Title: Emsy BRCA2-interacting transcriptional repressor EMSY, Mus musculus

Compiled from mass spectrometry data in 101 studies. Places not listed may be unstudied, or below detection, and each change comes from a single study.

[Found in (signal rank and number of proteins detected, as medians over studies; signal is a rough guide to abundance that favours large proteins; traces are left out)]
embryonic cerebral cortex [rank 1400 of 5300 (1 study)]
embryo head [rank 1900 of 7400 (1 study)]
NIH-3T3 cells [rank 1900 of 5300 (2 studies, 1700 to 2100)]
RAW264.7 cells (Mus musculus with Streptococcus suis) [rank 1500 of 2800 (1 study)]
B16-F10 cells [rank 2500 of 7400 (1 study)]
head [rank 2300 of 5800 (1 study)]
immortalized bone marrow-derived macrophages [rank 2100 of 4400 (1 study)]
MH22a cells [rank 2500 of 6300 (1 study)]
embryo [rank 2400 of 5700 (1 study)]
T cells [rank 2600 of 6500 (2 studies, 1100 to 4100)]
embryonic stem cells [rank 2700 of 6100 (11 studies, middle half 1700 to 2900)]
bone marrow pro/pre-B cells [rank 2200 of 4200 (1 study)]
Th17 cells [rank 2800 of 6000 (1 study)]
B cells [rank 3100 of 6800 (2 studies, 2400 to 3700)]
primary myoblasts [rank 2400 of 4100 (1 study)]
E0771 cells [rank 3100 of 6000 (1 study)]
spermatocytes [rank 3400 of 7000 (1 study)]
gastruloids [rank 2900 of 5000 (1 study)]
somites [rank 3600 of 7500 (1 study)]
neural retina [rank 3300 of 6200 (2 studies, 2900 to 3700)]
spermatogonia [rank 3700 of 7300 (1 study)]
hepatoma cells [rank 4000 of 8600 (1 study)]
round spermatids [rank 3700 of 7000 (1 study)]
marginal zone B cells [rank 3100 of 4900 (1 study)]
splenic marginal zone B cells [rank 3100 of 4900 (1 study)]
tenocytes [rank 3500 of 6200 (1 study)]
anterior presomitic mesoderm [rank 4000 of 7500 (1 study)]
mast cells [rank 3700 of 6600 (1 study)]
cortical neurons [rank 3500 of 5800 (4 studies, 380 to 5000)]
posterior presomitic mesoderm [rank 4000 of 7400 (1 study)]
thymus [rank 4200 of 7900 (2 studies, 3300 to 5100)]
blood progenitor cells [rank 4400 of 8300 (1 study)]
CD8+ T cells [rank 4000 of 6800 (10 studies, middle half 2400 to 4500)]
Th2 cells [rank 4100 of 7200 (2 studies, 3400 to 4800)]
lymph node T cells [rank 4100 of 7000 (1 study)]
MutuDC cells [rank 4000 of 6400 (1 study)]
retina [rank 4400 of 7300 (3 studies, 1900 to 5200)]
microglia [rank 4400 of 7200 (2 studies, 4300 to 4500)]
glomerulus [rank 4400 of 7400 (2 studies, 3000 to 5900)]
Hepa 1-6 cells [rank 4600 of 7800 (1 study)]
hippocampus [rank 4600 of 7900 (2 studies, 3600 to 5600)]
bone marrow-derived macrophages [rank 4100 of 6100 (1 study)]
muscle stem cells [rank 4400 of 6900 (1 study)]
kidney [rank 5400 of 11000 (1 study)]
glomeruli [rank 5300 of 9700 (1 study)]
MIN6 cells [rank 4900 of 8300 (1 study)]
pluripotent stem cells [rank 4500 of 7000 (1 study)]
CD4+ T cells [rank 4600 of 7200 (4 studies, 3400 to 4900)]
testis [rank 5200 of 8600 (1 study)]
ML-1 cells [rank 4700 of 7000 (1 study)]
spinal cord macrophages [rank 5200 of 8400 (1 study)]
embryonic fibroblasts [rank 5300 of 8000 (2 studies, 4600 to 6100)]
kidney glomerulus [rank 5800 of 8800 (1 study)]
lung [rank 6300 of 9700 (1 study)]
brain [rank 6900 of 9900 (1 study)]

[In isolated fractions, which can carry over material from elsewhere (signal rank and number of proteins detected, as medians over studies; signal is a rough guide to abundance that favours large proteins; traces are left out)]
forebrain excitatory neurons, nucleus [rank 470 of 2100 (1 study)]
embryonic stem cells, chromatin [rank 880 of 4200 (3 studies, 760 to 1100)]
pluripotent stem cells, chromatin [rank 1500 of 5600 (1 study)]

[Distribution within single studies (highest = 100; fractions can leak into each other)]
fractions of neural stem cells: nucleus 100, cytosol 43, whole 38

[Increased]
DSS colitis day 80 vs healthy, in decellularized extracellular matrix of colon from mice: 11x (n=5)
CYLD-deficient vs wild-type, day 3 of reprogramming, in mouse embryonic fibroblasts and early iPSC colonies during reprogramming with Yamanaka factors: 1.7x (n=3)
NPLC0393 vs no NPLC0393, both with CCl4, in liver of male C57BL/6 mice: 1.5x (n=3)

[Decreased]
activated vs naive, in primary B cells from mouse lymph nodes: 4.1x (n=3)
LPS and IL-4 (24 h) vs naive, in CD19+ B cells sorted from lymph nodes of adult C57BL/6 mice: 3.5x (n=3)
anti-IgM (40 h) vs naive, in B cells purified from lymph nodes of adult C57BL/6 mice: 3.1x (n=3)
anti-IgM + anti-CD40 (40 h) vs naive, in B cells purified from lymph nodes of adult C57BL/6 mice: 2.5x (n=3)
anti-IgM + anti-CD40 + IL-4 (40 h) vs naive, in B cells purified from lymph nodes of adult C57BL/6 mice: 2x (n=3)
Compound 27 Elovl1 inhibitor (7 days) vs vehicle, in membrane fraction of bone marrow cells from INR leukemic mice co-cultured with bone marrow endothelial cells: 2.2x (n=3)
CD3/CD28 stimulation for 48 h vs not stimulated, Foxk1 knockout, in CD8+ T cells from wild-type mice: 1.8x (n=4)
transfected Kdo2-lipid A (1 ng/mL, 24 h) vs untreated, in immortalized bone-marrow-derived macrophages from mice: 3.5x (n=3)
32 °C vs 37 °C, both in 350 mOsm/l medium, in quiescent primary lung fibroblasts from mice, grown to confluence in culture: 2x (n=2)
IL-4 and IL-33 vs untreated, in cultured primary mouse mast cells: 2x (n=4)
IgE, IL-4 and IL-33 vs untreated, in cultured primary mouse mast cells: 2.7x (n=4)

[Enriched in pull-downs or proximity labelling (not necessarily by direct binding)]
TAF3 reader-BASU pull-down vs nuclear BASU alone, in streptavidin pull-downs of nuclear lysates from mouse embryonic stem cells expressing BASU-tagged constructs: 6.7x (n=4)
TRF2 ChIP vs IgG ChIP, in ChIP pull-downs of crosslinked chromatin from mouse R1E embryonic stem cells: 2.2x (n=4)
biotin-labelled p300 proximity pull-down vs no-biotin control, in streptavidin pull-downs from mouse embryonic stem cells expressing a p300 proximity-labelling fusion: quantified only in Plus biotin (n=6)
Flag-SUZ12-L pull-down vs untagged Suz12 knockout, in anti-FLAG pull-downs from nuclear extracts of mouse embryonic stem cells: quantified only in SUZ12-L rescue (n=3)
wild-type HDAC1-Flag pull-down vs no-rescue control pull-down, in anti-FLAG pull-downs from Hdac1/2 double-knockout mouse embryonic stem cells: quantified only in HDAC1 WT (n=4)
BIN1 isoform 1-TurboID vs cytosolic TurboID proximity labeling, in streptavidin pull-downs of TurboID-biotinylated proteins from mouse N2a neuroblastoma cells stably expressing TurboID, labelled with 50 µM biotin for 30 min: 2.5x (n=3)

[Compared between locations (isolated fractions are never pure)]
kidney vs brain, in Mus musculus: 1.6x lower (n=2)
liver vs brain, in Mus musculus: 1.6x lower (n=2)
nucleus vs whole cell input, in mouse neural stem cells: 2.6x higher (n=4)
nucleus vs cytosol, in mouse neural stem cells: 2.1x higher (n=4)

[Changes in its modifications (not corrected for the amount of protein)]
S1079 phosphorylation (Q8BMB0): HBSS starvation (1 h) vs fed DMEM, in ULK1-re-expressing cells, in ULK1/ULK2 double knockout mouse embryonic fibroblasts: 2x lower (n=5)
S1085 phosphorylation (Q8BMB0): etoposide (0.5 µM, 4 h) vs untreated, in mouse embryonic stem cells grown in SILAC medium: 1.5x lower (n=2)
S1130 phosphorylation (Q7Z589): 4OHT induction of cRAF-ErT2 (2 h) vs non-induced, both with DMSO, in Erk1-knockout, Erk2-null mouse embryonic stem cells expressing analogue-sensitive Erk2 Q103A and inducible cRAF-ErT2: 1.9x higher (n=3)
S1130 phosphorylation (Q7Z589): 1-NM-PP1 vs DMSO pretreatment, both with 4OHT induction, in Erk1-knockout, Erk2-null mouse embryonic stem cells expressing analogue-sensitive Erk2 Q103A and inducible cRAF-ErT2: 1.7x lower (n=3)
S159 phosphorylation (Q8BMB0): pilocarpine-induced status epilepticus vs mock treatment, both 4 h after, diazepam given to both, in hippocampus of adult male C57BL/6N mice: 1.4x lower (n=4)
S173 phosphorylation (Q8BMB0): JAK2 V617F vs wild-type JAK2, both untreated, in mouse Ba/F3 pro-B cells expressing JAK2: 1.7x lower (n=4)
S173 phosphorylation (Q8BMB0): Ybx1 shRNA knockdown vs non-targeting shRNA, in mouse Ba/F3 pro-B cells expressing JAK2 V617F: 1.7x lower (n=4)
S173 phosphorylation (Q8BMB0): HBSS starvation (1 h) vs fed DMEM, in ULK1-re-expressing cells, in ULK1/ULK2 double knockout mouse embryonic fibroblasts: 2.4x lower (n=5)
S200 phosphorylation (Q8BMB0): ruxolitinib and EPO vs EPO alone, wild-type JAK2, in mouse Ba/F3 pro-B cells expressing JAK2: 1.5x lower (n=4)
S202 phosphorylation (Q8BMB0): ruxolitinib and EPO vs EPO alone, wild-type JAK2, in mouse Ba/F3 pro-B cells expressing JAK2: 1.5x lower (n=4)
S202 phosphorylation (Q8BMB0): TrkC D240A;D242A knock-in vs wild type, in cortex of 4-6 week-old mice: 1.6x higher (n=4)
S213 phosphorylation (Q7Z589): 1-NM-PP1 vs DMSO pretreatment, both with 4OHT induction, in Erk1-knockout, Erk2-null mouse embryonic stem cells expressing analogue-sensitive Erk2 Q103A and inducible cRAF-ErT2: 1.6x higher (n=3)
S782 and/or S785 phosphorylation (Q8BMB0): Ybx1 shRNA knockdown vs non-targeting shRNA, in mouse Ba/F3 pro-B cells expressing JAK2 V617F: quantified only in shNT control (n=4)
T171 phosphorylation (Q8BMB0): HBSS starvation (1 h) vs fed DMEM, in ULK1-re-expressing cells, in ULK1/ULK2 double knockout mouse embryonic fibroblasts: 2.6x lower (n=5)
T171 and/or S173 phosphorylation (Q8BMB0): insulin (100 nM, 10 min) vs no insulin, in control cells, in mouse 3T3-L1 adipocytes differentiated in culture: 1.7x higher (n=6)
T171 and/or S173 phosphorylation (Q8BMB0): insulin (100 nM, 10 min) vs no insulin, in MPQ-treated cells, in mouse 3T3-L1 adipocytes differentiated in culture: 1.8x higher (n=4)
T171 and/or S173 phosphorylation (Q8BMB0): insulin (100 nM, 10 min) vs no insulin, in antimycin A-treated cells, in mouse 3T3-L1 adipocytes differentiated in culture: 1.6x higher (n=4)
T171 and/or S173 phosphorylation (Q8BMB0): chronic insulin vs untreated, both insulin-stimulated, in mouse 3T3-L1 adipocytes differentiated in culture: 2.3x lower (n=4)
T171 and/or S173 phosphorylation (Q8BMB0): dexamethasone vs untreated, both unstimulated, in mouse 3T3-L1 adipocytes differentiated in culture: 1.6x higher (n=4)